FBP2 Fructose-1,6-bisphosphatase isozyme 2 in Felis catus

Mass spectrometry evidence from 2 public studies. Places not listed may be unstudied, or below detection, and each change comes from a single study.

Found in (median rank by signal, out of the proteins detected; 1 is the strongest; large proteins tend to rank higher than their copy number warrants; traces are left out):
• skeletal muscle  #120 of 2100 (1 study)
• renal cortex  #630 of 2600 (1 study)
• renal medulla  #830 of 2400 (1 study)